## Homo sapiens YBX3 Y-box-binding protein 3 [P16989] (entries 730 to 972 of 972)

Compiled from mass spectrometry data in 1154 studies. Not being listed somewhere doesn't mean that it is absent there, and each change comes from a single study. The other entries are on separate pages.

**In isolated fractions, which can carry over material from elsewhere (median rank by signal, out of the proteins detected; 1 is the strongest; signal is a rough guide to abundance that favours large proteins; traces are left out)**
- HEK293 cells, nucleoplasm | #1100 of 4000 (1 study)
- U2OS cells, mitochondria-enriched membranes | #1200 of 3900 (1 study)
- foreskin fibroblasts, cytoplasm | #1400 of 5900 (1 study)
- cancer-associated fibroblasts, culture medium | #1200 of 4100 (1 study)
- fibroblasts, nucleus (Homo sapiens with Murine respirovirus) | #1600 of 6600 (1 study)
- Huh7 cells, cytoplasm | #1500 of 5700 (1 study)
- fibroblasts, nucleus | #1800 of 6600 (1 study)

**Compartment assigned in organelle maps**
- nucleus | U2OS cells, NCI-H1568 cells, NCI-H1975 cells, NCI-H2009 cells
- high-density nucleosol, including ribosome | HCC827 cells, MCF7 cells, NCI-H322 cells, U251 cells

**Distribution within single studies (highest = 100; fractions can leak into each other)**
- HCC1937 cells 100, HCC70 cells 68, HCC1187 cells 62, HCC1954 cells 53, down to MCF7 cells 38
- BT-20 cells 100, HCC1143 cells 92, SUM149PT cells 86, HCC38 cells 72, down to T47D cells 41
- HCC1937 cells 100, BT-549 cells 95, MDA-MB-468 cells 78, MDA-MB-231 cells 67, down to MDA-MB-453 cells 34
- liver sinusoidal endothelial cells 100, hepatic stellate cells 77, hepatocytes 7, Kupffer cells 6
- foreskin fibroblasts 100, induced pluripotent stem cells 62, embryoid bodies 32
- RKO cells 100, induced pluripotent stem cells 44, HT-29 cells 30
- SIG-M5 cells 100, UT-7 cells 96, OCI-AML2 cells 94, PLB-985 cells 93, down to THP-1 cells 30
- SK-MEL-1 cells 100, A375 cells 60, RPMI-7951 cells 51, SH-4 cells 42, down to SK-MEL-3 cells 35
- Jurkat cells 100, MOLT-14 cells 82, 380 cells 79, CCRF-CEM cells 77, down to HPB-ALL cells 18
- SU.86.86 cells 100, KYSE-270 cells 44
- HUVEC 100, iPSC-derived endothelial cells 77, induced pluripotent stem cells 37
- fractions of trophectoderm stem cells: nanovesicles 100, whole 88, extracellular vesicles 14
- HEK293T cells 100, U2OS cells 94, HCT116 cells 88, RPE1 cells 49
- HuH-6 cells 100, PH5CH hepatocytes 71, HLE cells 70, HLF cells 69, down to HuH-1 cells 7
- BLM cells 100, NCI-H2030 cells 97, Jurkat cells 81, LPS141 cells 80, down to SK-MEL-2 cells 39
- MIA PaCa-2 cells 100, SW1990 cells 78, Panc 10.05 cells 62, PANC-1 cells 51, down to HPAC cells 41
- Huh-6 cells 100, PH5CH cells 70, HLE cells 70, HLF cells 68, down to HuH-1 cells 7
- NCI-H23 cells culture medium 100, NCI-H1975 cells culture medium 23, NCI-H1437 cells culture medium 23
- JHOC-5 cells 100, CaOV3 cells 92, ES-2 cells 84, NIH:OVCAR-3 cells 82, down to KURAMOCHI cells 16
- MOLM-16 cells 100, NOMO-1 cells 46, K562 cells 38
- MCF10A cells 100, BT-549 cells 52, MDA-MB-231 cells 30
- fractions of HEK293T cells: microsomes 100, REEP5-positive ER membrane vesicles 23, whole 19
- fractions of HEK293T cells: microsomes 100, SEC61b-positive ER membrane vesicles 29, whole 20
- fractions of MDA-MB-231 cells: blebbisomes 100, large extracellular vesicles 81, small extracellular vesicles 69, motile vesicles 25

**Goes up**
- CR-1-31-B (10 nM, 36 h) vs DMSO — BRAF-inhibitor-resistant human A375R melanoma cells selected with PLX4032 — 1.5x (n=4)
- EBV infection (2 days) vs uninfected — primary B cells isolated from human peripheral blood and cultured — 3.8x (n=3)
- EBV infection (4 days) vs uninfected — primary B cells isolated from human peripheral blood and cultured — 3.3x (n=3)
- EBV infection (7 days) vs uninfected — primary B cells isolated from human peripheral blood and cultured — 2.5x (n=3)
- EBV infection (14 days) vs uninfected — primary B cells isolated from human peripheral blood and cultured — 2.3x (n=3)
- EBV infection (28 days) vs uninfected — primary B cells isolated from human peripheral blood and cultured — 1.9x (n=3)
- 7 days storage vs immediate processing, citrate tube — large extracellular vesicles isolated from blood plasma of healthy adults — 6.2x (n=3)
- TNFa-mix vs untreated — human Caco-2 cells — 3.4x (n=6)
- anti-CD3/CD28 activation (12 h) vs unstimulated — human CD4+ T cells isolated from peripheral blood — quantified only in CD4 12 h (n=3)
- anti-CD3/CD28 activation with IL-2 (24 h) vs unstimulated — human CD8+ T cells isolated from peripheral blood — 17x (n=3)
- development group (neonates and infants) vs children and adults — brain microvessels isolated from post-mortem human cortex — 3.1x (n=10)
- 48 h after BCR stimulation vs before stimulation — primary chronic lymphocytic leukemia B cells from peripheral blood of patients, cultured ex vivo — 2.5x (n=6)
- 96 h after BCR stimulation vs before stimulation — primary chronic lymphocytic leukemia B cells from peripheral blood of patients, cultured ex vivo — 1.5x (n=6)
- colorectal cancer tumor vs adjacent normal tissue — colon tissue from colorectal cancer patients — 3.7x (n=45)
- p53 and p62 double knockdown vs control shRNA — cultured human cancer cells carrying mutant p53 R273H — 1.5x (n=2)
- BRG1 knockout after 8 months vs early time point — human HCT116 colorectal cancer cells — 1.6x (n=2)
- HNF4A DNA-binding domain deletion vs wild type, at day 16 — immature hepatocytes (day 16 of differentiation) derived from human embryonic stem cells — 2.2x (n=4)
- 50 µM mitragynine (24 h) vs DMSO vehicle — human HT-29 colorectal adenocarcinoma cells — 1.5x (n=5)
- iPSC 201B7 vs parental dermal fibroblasts — human induced pluripotent stem cells 201B7 vs human dermal fibroblasts HDF1388 in culture — 2.3x (n=3)
- iPSC-derived endothelial cells (day 21) vs undifferentiated iPSCs — human iPSC-derived endothelial cells vs human induced pluripotent stem cells — 2x (n=3)
- passage 0 vs day 17 of differentiation — human induced pluripotent stem cells differentiated into keratinocytes in culture — 1.6x (n=5)
- chronic BRAF-inhibitor resistant vs parental, both DMSO-treated — human K029A melanoma cells — 1.6x (n=3)
- polyomavirus BK nephropathy vs stable graft function control — formalin-fixed paraffin-embedded kidney transplant biopsies from patients — quantified only in BK nephropathy (n=5, technical repeats)
- differentiation day 3 (72 h) vs proliferating myoblasts (day -1) — immortalized human KM155C25 skeletal muscle satellite cells — 1.4x (n=3)
- differentiation day 4 (96 h) vs proliferating myoblasts (day -1) — immortalized human KM155C25 skeletal muscle satellite cells — 1.6x (n=3)
- hepatocellular carcinoma tumor vs adjacent non-tumor tissue — liver tissue from patients with hepatocellular carcinoma — 2x (n=124)
- lymphocyte-rich hepatocellular carcinoma vs adjacent normal tissue — formalin-fixed paraffin-embedded liver tissue from patients with hepatocellular carcinoma — 2.4x (n=13)
- squamous cell carcinoma vs adenocarcinoma — early-stage non-small cell lung cancer tumours — 1.4x (n=32)
- M2 macrophages vs monocytes — monocyte-derived myeloid cells from healthy human blood donors vs monocytes from healthy human blood donors — 2.8x (n=3)
- stimulation (anti-CD3/CD28, IL-12, IL-18, 18 h) vs IL-2 only — IL-2 expanded human MAIT cells isolated from blood and cultured — 2.1x (n=4)
- formalin-fixed paraffin-embedded vs fresh frozen preservation — WHO grade I meningioma tumour tissue from patients — 1.9x (n=8)
- CAF-induced MDSC vs immature dendritic cells — monocyte-derived myeloid cells from healthy human blood donors — 2x (n=3)
- DNMT3L knockout vs wild type — chromatin-enriched fraction of human H9 naive pluripotent stem cells — 2x (n=3)
- radioresistant OE33R vs parental radiosensitive OE33P — human OE33 oesophageal adenocarcinoma cells — 1.7x (n=4)
- day 59 duct-like organoids vs day 13 pancreatic progenitors — pancreatic cells differentiated in vitro from human embryonic stem cell line HUES8 — 1.5x (n=3)
- 5 uM brequinar (7 days) vs DMSO — human PaTu-8902 pancreatic cancer cells — 1.5x (n=3)
- 12 h after enzymatic dissociation vs undissociated monolayer — human induced pluripotent stem cell-derived retinal pigment epithelium monolayers — 1.8x (n=3)
- 48 h after enzymatic dissociation vs undissociated monolayer — human induced pluripotent stem cell-derived retinal pigment epithelium monolayers — 2x (n=3)
- chronic vs acute stimulation at day 6 — in vitro stimulated primary human T cells — 2.2x (n=3)
- chronic vs acute stimulation at day 8 — in vitro stimulated primary human T cells — 2x (n=3)
- fibroid vs myometrium — uterine fibroid tissue from women undergoing surgery vs uterine myometrium tissue from women undergoing surgery for uterine fibroids — 1.3x (n=39)

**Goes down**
- gefitinib (48 h) vs untreated, both with control siRNA — human A431 epidermoid carcinoma cells — 1.3x (n=3)
- PR8 wild-type influenza A virus infection vs mock — human A549 cells — 2x (n=6)
- PR8 virus with NS1 F103/M106 infection vs mock — human A549 cells — 1.8x (n=6)
- adipogenic differentiation (14 days) vs undifferentiated — human bone marrow-derived mesenchymal stromal cells expanded in culture — 2.5x (n=5)
- bone marrow (immature) reticulocytes vs circulating reticulocytes — human bone marrow reticulocytes vs human circulating reticulocytes isolated from peripheral blood — 1.6x (n=4)
- prototypic OROV BeAn infection vs mock — brain organoids derived from human induced pluripotent stem cells — 5.1x (n=3)
- BT-549 triple-negative breast cancer cells vs non-tumorigenic MCF-10A cells — human BT-549 breast cancer cells vs human MCF-10A breast epithelial cells — 1.9x (n=9)
- TWS119 (7 µmol/L) vs DMSO — chronically stimulated human primary CD8+ T cells expanded in culture — 3x (n=3)
- day 25 vs day 0 of differentiation — human cerebral organoids derived from stem cells — 1.5x (n=4)
- day 43 vs day 0 of differentiation — human cerebral organoids derived from stem cells — 1.7x (n=4)
- day 70 vs day 0 of differentiation — human cerebral organoids derived from stem cells — 2.2x (n=4)
- day 120 vs day 0 of differentiation — human cerebral organoids derived from stem cells — 2.5x (n=4)
- doxycycline-induced EWSR1-FLI1 knockdown vs untreated — human CHLA-10 Ewing sarcoma cells with doxycycline-inducible EWSR1-FLI1 shRNA — 2.2x (n=3)
- cortical organoids (IDMA medium) vs undifferentiated iPSCs — 10-week cortical organoids differentiated from human induced pluripotent stem cells vs human induced pluripotent stem cells (UCLiOO017-A-1 line) — 4.9x (n=3)
- cortical organoids (BrainPhys medium) vs undifferentiated iPSCs — 10-week cortical organoids differentiated from human induced pluripotent stem cells vs human induced pluripotent stem cells (UCLiOO017-A-1 line) — 7.7x (n=3)
- conversion into adipocyte-like cells vs non-converted fibroblasts — normal human dermal fibroblasts cultured in vitro — 1.7x (n=6)
- 14 days of differentiation (PBS) vs undifferentiated — human neural stem cells differentiated in culture for 14 days vs human neural stem cells in culture — 3.1x (n=3)
- 60 days of differentiation vs undifferentiated stem cells — human neocortex-derived neuroepithelial stem cell cultures — 2x (n=3)
- 90 days of differentiation vs undifferentiated stem cells — human neocortex-derived neuroepithelial stem cell cultures — 2.3x (n=3)
- rosiglitazone vs solvent control — adipocytes differentiated in culture from stromal vascular fraction cells of human subcutaneous adipose tissue — 1.6x (n=7)
- embryoid bodies vs iPSCs — embryoid bodies differentiated from human hi12 iPSCs vs human hi12 induced pluripotent stem cells — 1.8x (n=3)
- embryoid body differentiation vs undifferentiated stem cells — embryoid bodies differentiated from human H9 embryonic stem cells vs human H9 embryonic stem cells — 1.6x (n=3)
- embryoid body differentiation vs undifferentiated stem cells — embryoid bodies differentiated from human HS980 embryonic stem cells vs human HS980 embryonic stem cells — 1.5x (n=3)
- Barrett's esophagus vs normal esophagus — esophageal biopsies from humans — 6x (n=5)
- neoplastic parenchyma vs histologically healthy acinar parenchyma — microdissected parenchymal regions of pancreas from pancreatic ductal adenocarcinoma patients — 3.4x (n=9)
- SBDS siRNA vs AllStars control siRNA, 2 days — human foreskin fibroblast line hFF — 1.5x (n=3)
- SBDS siRNA vs AllStars control siRNA, 4 days — human foreskin fibroblast line hFF — 1.5x (n=3)
- 5 µM FRB56 vs untreated — patient-derived GNS166 glioma stem cells cultured as adherent neural stem cell cultures — 2x (n=4)
- IFNα2a vs untreated, in USP18 knockout — human HAP1 cells — 1.5x (n=3)
- POMGNT1 knockout vs wild type — human HEK293T cells — 3.2x (n=5)
- 14 days on 2D polystyrene vs day 0 — CD34-positive hematopoietic stem cells from mobilized peripheral blood of healthy donors, expanded in vitro — 2.6x (n=4)
- 14 days on 3D PDMS scaffolds vs day 0 — CD34-positive hematopoietic stem cells from mobilized peripheral blood of healthy donors, expanded in vitro — 2.6x (n=4)
- day 11 vs day 7 of culture — human hematopoietic stem cells cultured ex vivo — 1.7x (n=4)
- day 12 of hepatogenic differentiation vs day 0 undifferentiated — human induced pluripotent stem cells undergoing hepatogenic differentiation — 11x (n=4)
- day 20 of HC3X differentiation vs day 0 undifferentiated — human induced pluripotent stem cells undergoing hepatogenic differentiation — 17x (n=4)
- MVA infection (12 h) vs mock-infected — human HFFF-TERT telomerase-immortalised foreskin fibroblasts — 1.4x (n=2)
- MVA infection (18 h) vs mock-infected — human HFFF-TERT telomerase-immortalised foreskin fibroblasts — 1.6x (n=2)
- MVA infection with cytosine arabinoside (18 h) vs mock-infected — human HFFF-TERT telomerase-immortalised foreskin fibroblasts — 1.4x (n=2)
- venetoclax-azacitidine resistant subline vs parental — human HL-60 acute myeloid leukemia cells — 1.9x (n=4)
- ATRA (10 µM, 72 h) vs no ATRA, wild type — human HL-60 cells — 1.8x (n=2)
- day 7 vs day 0 of differentiation — human imBMEP-A immortalized bone marrow erythroid progenitor cells — 1.7x (n=8)
- induced hepatocytes vs iPSCs, both control — induced hepatocytes differentiated from human iPSCs in culture vs human induced pluripotent stem cells — 3.8x (n=5)
- Ngn2-induced neurons (18 days) vs hiPSCs — human hiPSC-derived Ngn2-induced neurons vs human hiPSCs — 2.3x (n=2)
- day 2 vs day 0 of neuronal differentiation — H9 human embryonic stem cells differentiating into induced neurons by NGN2 induction — 1.3x (n=2)
- day 4 vs day 0 of neuronal differentiation — H9 human embryonic stem cells differentiating into induced neurons by NGN2 induction — 1.6x (n=2)
- day 6 vs day 0 of neuronal differentiation — H9 human embryonic stem cells differentiating into induced neurons by NGN2 induction — 2x (n=2)
- day 8 vs day 0 of neuronal differentiation — H9 human embryonic stem cells differentiating into induced neurons by NGN2 induction — 2.2x (n=2); this study has 3 more such comparisons
- 9 days of differentiation vs undifferentiated iPSCs — human iPSC-derived NGN2-induced glial-free excitatory neurons (igNeurons) differentiated from iPSCs — 7.8x (n=3)
- day 7 of neuronal induction vs undifferentiated iPSCs — human iPSC-derived cells carrying doxycycline-inducible NGN2, cultured feeder-free — 10x (n=3)
- day 14 of neuronal induction vs undifferentiated iPSCs — human iPSC-derived cells carrying doxycycline-inducible NGN2, cultured feeder-free — 22x (n=3)
- aneurysm tissue without thrombus vs control aorta — infrarenal abdominal aorta tissue from human adults — 2x (n=5)
- day 17 of differentiation vs day 0 — human induced pluripotent stem cells differentiated into keratinocytes in culture — 2.6x (n=5)
- day 3 of neuronal differentiation vs undifferentiated iPSCs — human KOLF2.1J iPSCs differentiated into neurons in culture — 2.4x (n=5)
- day 7 of neuronal differentiation vs undifferentiated iPSCs — human KOLF2.1J iPSCs differentiated into neurons in culture — 9.4x (n=5)
- day 10 of neuronal differentiation vs undifferentiated iPSCs — human KOLF2.1J iPSCs differentiated into neurons in culture — 19x (n=5)
- day 14 of neuronal differentiation vs undifferentiated iPSCs — human KOLF2.1J iPSCs differentiated into neurons in culture — 28x (n=5); this study has 2 more such comparisons
- day 3 vs day 0 of doxycycline-induced NGN3 differentiation — human NGN3-inducible iPSC-derived neurons (NGN3m line) differentiated in culture — 1.5x (n=3)
- day 5 vs day 0 of doxycycline-induced NGN3 differentiation — human NGN3-inducible iPSC-derived neurons (NGN3m line) differentiated in culture — 2.7x (n=3)
- day 5 vs day 3 of doxycycline-induced NGN3 differentiation — human NGN3-inducible iPSC-derived neurons (NGN3m line) differentiated in culture — 1.6x (n=3)
- H1N1 (MOI 5, 48 h) vs mock infection — human iPSC-derived (KOLF2.1J) neurons differentiated for 21 days — 1.9x (n=3)
- day 7 of differentiation vs day 0 iPSCs — human Ff-I01 iPSCs differentiated into hepatocyte-like cells in 2D culture — 2.7x (n=3)
- day 9 of differentiation vs day 0 iPSCs — human Ff-I01 iPSCs differentiated into hepatocyte-like cells in 2D culture — 3.1x (n=3)
- day 11 of differentiation vs day 0 iPSCs — human Ff-I01 iPSCs differentiated into hepatocyte-like cells in 2D culture — 4x (n=3)
- day 13 of differentiation vs day 0 iPSCs — human Ff-I01 iPSCs differentiated into hepatocyte-like cells in 2D culture — 6x (n=3); this study has 2 more such comparisons
- apical-out suspension culture vs Matrigel culture, both in differentiation medium for 6 days — human jejunal enteroids derived from adult stem cells — 2.9x (n=4)
- PMA vs untreated, in SNORD127-inactivated cells — human K562 cells with SNORD127 gene inactivated — 2.3x (n=3)
- PMA vs untreated, in SNORD98-inactivated cells — human K562 cells with SNORD98 gene inactivated — 1.6x (n=4)
- PMA vs untreated, in SNORD91A-inactivated cells — human K562 cells with SNORD91A gene inactivated — 2.1x (n=4)
- hypoxia (1% O2, 48 h) vs normoxia at day 20 — iPSC-derived kidney organoids at day 20 of differentiation — 1.6x (n=4)
- LNCaP prostate cancer cells vs benign RWPE-1 cells, both in MEM — human LNCaP prostate cancer cells vs human RWPE-1 benign prostate epithelial cells — 1.8x (n=3)
- day 15 of differentiation vs day 0, wild type — human LUHMES cells differentiated towards neurons in culture — 15x (n=3)
- lung adenocarcinoma vs squamous cell carcinoma — formalin-fixed paraffin-embedded non-small cell lung cancer tissue — 1.7x (n=14)
- TGF-β1 (10 days) vs untreated — human MCF10A cells — 1.7x (n=2)
- long-term estrogen-deprived (LTED) vs parental, both serum-starved and unstimulated — human MCF7 breast cancer cells — 1.8x (n=3)
- long-term estrogen-deprived (LTED) cells in their own estrogen-free medium vs parental cells in normal medium — human MCF7 breast cancer cells — 2.1x (n=3)
- long-term estrogen deprivation vs parental regular medium — human MCF7 breast cancer cells — 2.6x (n=3)
- cisplatin-resistant vs cisplatin-sensitive — human MDA-MB-231 triple-negative breast cancer cells — 2x (n=3)
- palbociclib (7 days) vs DMSO, in serum-containing medium — human MDA-MB-231 breast cancer cells — 1.4x (n=2)
- palbociclib (7 days) vs DMSO, serum-free medium for the last 24 h — human MDA-MB-231 breast cancer cells — 1.4x (n=3)
- actinomycin D (18 h) vs untreated — human MDA-MB-231 breast cancer cells — 2x (n=5)
- MDA-MB-231 triple-negative breast cancer cells vs non-tumorigenic MCF-10A cells — human MDA-MB-231 breast cancer cells vs human MCF-10A breast epithelial cells — 3.3x (n=9)
- radioresistant vs parental (radiosensitive) — human MDA-MB-231 triple-negative breast cancer cells — 1.7x (n=3)
- CPYPP (10 µM, 24 h) vs untreated — human MDA-MB-435 cells — quantified only in control (n=2)
- 100 nM crenolanib vs DMSO control — human MOLM-14 acute myeloid leukemia cells — 1.6x (n=3)
- crenolanib plus HPI-1 combination vs DMSO control — human MOLM-14 acute myeloid leukemia cells — 1.5x (n=3)
- M2c (M-CSF, then IL-10) vs M1 (GM-CSF, then LPS and IFN-γ) — primary human monocyte-derived macrophages differentiated in vitro from blood CD14+ monocytes — quantified only in M1 (n=4)
- differentiation time point 10 vs time point 1 — human iPSC-derived patterned motor neurons — 6.7x (n=2)
- ALKAL2 with lorlatinib vs ALKAL2 alone, 24 h — human NB1 neuroblastoma cells — 1.5x (n=2)
- pancreatoblastoma vs normal — formalin-fixed paraffin-embedded pancreas tissue from people — 1.9x (n=9)
- pancreatic ductal adenocarcinoma vs normal — formalin-fixed paraffin-embedded pancreas tissue from people — 2.4x (n=9)
- SHP099 vs DMSO — conditioned medium of human pancreatic stellate cells — 2.6x (n=3)
- 5 uM brequinar (24 h) vs DMSO — human PaTu-8988T pancreatic cancer cells — 1.5x (n=3)
- PC3 prostate cancer cells vs benign RWPE-1 cells, both in MEM — human PC3 prostate cancer cells vs human RWPE-1 benign prostate epithelial cells — 3.6x (n=3)
- doxycycline-induced EWSR1-FLI1 knockdown vs untreated — human POE Ewing sarcoma cells with doxycycline-inducible EWSR1-FLI1 shRNA — 1.9x (n=3)
- day 3 vs day 0 of neuronal induction, 2D culture — human ReNcell neural stem cells differentiated into neurons — 2.5x (n=2)
- day 8 vs day 0 of neuronal induction, 2D culture — human ReNcell neural stem cells differentiated into neurons — 3.8x (n=2)
- day 18 vs day 0 of neuronal induction, 2D culture — human ReNcell neural stem cells differentiated into neurons — 3.7x (n=2)
- day 3 vs day 0 of neuronal induction, 3D culture — human ReNcell neural stem cells differentiated into neurons — 3.1x (n=2); this study has 2 more such comparisons
- doxycycline-induced EWSR1-FLI1 knockdown vs untreated — human RH-1 Ewing sarcoma cells with doxycycline-inducible EWSR1-FLI1 shRNA — 1.6x (n=3)
- palbociclib alone (enlarged) vs palbociclib plus Torin1 for 6 days — human RPE1 cells arrested in G1 with palbociclib — 1.7x (n=3)
- enlarged cells vs contact-inhibited cells, both in palbociclib for 6 days — human RPE1 cells arrested in G1 with palbociclib — 1.8x (n=3)
- 2 days after wounding vs 1 day after wounding — full-thickness skin biopsies from leg wounds of healthy older adults — 2.1x (n=14)
- 7 days after wounding vs 1 day after wounding — full-thickness skin biopsies from leg wounds of healthy older adults — 2.1x (n=14)
- 8 days vs 0 min of differentiation — human pluripotent stem cells differentiating into cerebral organoids — 1.3x (n=4)
- FB23-2 (8 µM, 24 h) vs DMSO — patient-derived SU-DIPGXIII diffuse midline glioma cells — 1.8x (n=3)
- SW620 vs SW480 cells — human SW620 colorectal adenocarcinoma cells vs human SW480 colorectal adenocarcinoma cells — 1.4x (n=3)
- GPX1 shRNA knockdown vs non-targeting control shRNA — human T-5H-FC#1 myxoid liposarcoma model cells transduced with lentiviral shRNA, grown as adherent monolayer cultures — 2.1x (n=3)
- doxycycline-induced EWSR1-FLI1 knockdown vs untreated — human TC-32 Ewing sarcoma cells with doxycycline-inducible EWSR1-FLI1 shRNA — 1.9x (n=3)
- Sertoli cell only syndrome vs obstructive azoospermia with normal spermatogenesis — formalin-fixed paraffin-embedded testis biopsies from men with azoospermia — 3.7x (n=9)
- Semliki Forest virus infection vs mock — human THP-1 cells — 1.9x (n=4)
- TNF plus cycloheximide (24 h) vs before treatment — culture supernatant of human THP-1 cells — 2.6x (n=4)
- PMA-differentiated M0 macrophages vs undifferentiated THP-1 monocytes — PMA-differentiated human THP-1 macrophages vs human THP-1 cells — 2x (n=3)
- lytic reactivation vs latent, both UV-crosslinked — XRNAX interphase extracts from KSHV-infected human TREx-BCBL1-RTA cells — 2.6x (n=2)
- aging vs control — human WI-38 fibroblast cells — 1.4x

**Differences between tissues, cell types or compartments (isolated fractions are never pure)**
- embryonal carcinoma cells vs foreskin fibroblasts — Homo sapiens — 3.2x higher (n=3)
- late vs early endosomes, infected without amphotericin B — Homo sapiens A549 cells — 1.8x lower (n=3)
- CD8+ T cells vs B cells — Homo sapiens — 2.2x lower (n=4)
- isolated cerebral vessels vs bulk cortical tissue — cortical brain tissue of healthy adult humans — 11x higher (n=4)
- nucleus vs cytoplasm in mock-infected cells — Homo sapiens cultured cells — 1.9x higher (n=4)
- fibroblasts vs embryonic stem cells — Homo sapiens — 3.2x lower (n=3)
- fibroblastic foci vs IPF alveoli — laser-capture microdissected formalin-fixed lung tissue from humans — 2.7x higher (n=12)
- fibroblasts vs iPSCs — Homo sapiens — 1.6x higher (n=3)
- nuclear vs cytoplasmic fraction, mock-infected — Homo sapiens foreskin fibroblasts — 1.7x higher (n=3)
- immortalized HCMEC/D3 cells vs primary HBMVEC — Homo sapiens — 2.2x lower (n=3)
- nuclear fraction vs cytoplasmic fraction — Homo sapiens HEK293F cells — 1.6x higher (n=4)
- microsomes vs cell lysate — human HEK293T cells expressing cleavable epitope-tagged REEP5 — 4.5x higher (n=3)
- microsomes vs cell lysate — human HEK293T cells expressing cleavable epitope-tagged SEC61b — 4.9x higher (n=3)
- hepatic stellate cells vs hepatocytes — Homo sapiens — 12x higher (n=3)
- HT-29 cells vs iPSCs — Homo sapiens — 1.5x lower (n=3)
- Huh-7 Lunet hepatoma cells vs HEK293 cells — Homo sapiens — 7.3x lower (n=4)
- HUVECs vs iPSCs — Homo sapiens — 2.4x higher (n=3)
- 100,000 g pellet vs 10,000 g pellet — extracellular vesicles from conditioned medium of human Jurkat cells — 2.3x lower (n=3)
- KURAMOCHI vs OVSAHO cells — Homo sapiens — 2.3x lower (n=6)
- KURAMOCHI vs NIHOVCAR3 cells — Homo sapiens — 5.2x lower (n=6)
- KURAMOCHI vs CAOV3 cells — Homo sapiens — 5.9x lower (n=6)
- liver sinusoidal endothelial cells vs hepatocytes — Homo sapiens — 15x higher (n=3)
- MoVes vs small EVs — extracellular vesicles from human MDA-MB-231 breast cancer cells — 2.7x lower (n=3)
- ductal organoids vs exocrine tissue — Homo sapiens — 7.1x lower (n=2)
- islets vs exocrine tissue, non-pregnant — Homo sapiens — 6.8x lower (n=6)
- PC3 vs 22RV1 cells, both vehicle controls in full medium — Homo sapiens — 9x lower (n=2)
- RKO cells vs iPSCs — Homo sapiens — 2.2x higher (n=3)
- extracellular vesicles vs whole cell lysate — Homo sapiens trophectoderm stem cells — 5.9x lower (n=6)

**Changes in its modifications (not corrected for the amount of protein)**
- S201 phosphorylation (P16989): 10 µM L41 (72 h) vs untreated — human U251 glioblastoma cells — 2.3x lower (n=4)
- S203 phosphorylation (P16989): FGF4 (1 h) vs untreated — human MCF-7 breast cancer cells — 3.5x lower (n=3)
- S203 phosphorylation (P16989): DYRK1B-SFB overexpression (doxycycline, 36 h) vs DYRK1B control line — human RPE1 epithelial cells — 1.5x lower (n=2)
- S203 phosphorylation (P16989): 2 µM rosiglitazone vs solvent control — differentiated human SGBS adipocytes at day 12 — 1.7x lower (n=4)
- S203 phosphorylation (P16989): differentiated adipocytes (solvent) vs preadipocytes — differentiated human SGBS adipocytes at day 12 vs human SGBS preadipocytes — 3x lower (n=4)
- S204 phosphorylation (P16989): 10 µM L41 (72 h) vs untreated — human U251 glioblastoma cells — 1.9x lower (n=4)
- S293 phosphorylation (P16989): hypoxia and glucose deprivation vs normoxia and glucose-replete — human 5637 bladder cancer cells — 2.9x higher (n=3)
- S293 phosphorylation (P16989): 8 days vs 0 min of differentiation — human pluripotent stem cells differentiating into cerebral organoids — 1.4x lower (n=4)
- S318 phosphorylation (P16989): monkeypox virus infection (24 h) vs mock — human foreskin fibroblast HFF-1 cells — quantified only in MPXV 24 h (n=5)
- S318 phosphorylation (P16989): vvDD-IL2 vaccinia virus infection vs mock — human PANC-1 pancreatic carcinoma cells — 1.4x higher (n=4)
- S324 phosphorylation (P16989): cisplatin for 24 h vs untreated, V5-CT45 cells — human OVCAR5 ovarian cancer cells — 2.2x lower (n=4)
- S324 phosphorylation (P16989): USP7 inhibitor (4 h) vs untreated — human retinal pigment epithelial cells — 1.7x higher (n=2)
- S34 phosphorylation (P16989): monkeypox virus infection (24 h) vs mock — human foreskin fibroblast HFF-1 cells — 2.5x higher (n=5)
- S34 phosphorylation (P16989): GLP-1 (100 nM) vs buffer with 10 mM glucose — human pancreatic islets from an organ donor — 3.8x lower (n=4)
- S34 phosphorylation (P16989): 2 µM rosiglitazone vs solvent control — differentiated human SGBS adipocytes at day 12 — 1.7x higher (n=4)
- S34 phosphorylation (P16989): differentiated adipocytes (solvent) vs preadipocytes — differentiated human SGBS adipocytes at day 12 vs human SGBS preadipocytes — 4x lower (n=4)
- S34 phosphorylation (P16989): 8 days vs 0 min of differentiation — human pluripotent stem cells differentiating into cerebral organoids — 1.5x lower (n=4)
- S346 phosphorylation (P16989): 10% serum (10 min) vs untreated — human cardiac myocytes (HCM) in culture — 1.5x higher (n=4)
- S369 phosphorylation (P16989): vvDD-IL2 vaccinia virus infection vs mock — human PANC-1 pancreatic carcinoma cells — 1.7x higher (n=4)
- S370 phosphorylation (P16989): vvDD-IL2 vaccinia virus infection vs mock — human PANC-1 pancreatic carcinoma cells — 1.3x higher (n=4)
- S370 phosphorylation (P16989): DYRK1B-SFB overexpression (doxycycline, 36 h) vs DYRK1B control line — human RPE1 epithelial cells — 1.4x lower (n=2)
- S38 phosphorylation (P16989): SCF (30 min) vs untreated — human skin-derived mast cells cultured from skin — 3.4x higher (n=3)
- S38 phosphorylation (P16989): SCF (30 min) vs untreated — human skin-derived mast cells cultured from foreskin tissue — 3.4x higher (n=3)
- S79 phosphorylation (P16989): carboplatin vs untreated, control siRNA — human 59M ovarian cancer cells — 1.9x lower (n=4)
- S79 phosphorylation (P16989): CT45 siRNA vs control siRNA, carboplatin — human 59M ovarian cancer cells — 1.6x lower (n=4)
- S79 phosphorylation (P16989): 2 µM rosiglitazone vs solvent control — differentiated human SGBS adipocytes at day 12 — 3.7x lower (n=4)
- S79 phosphorylation (P16989): hypoxia and glucose deprivation vs normoxia and glucose-replete — human T24 bladder cancer cells — 1.6x higher (n=3)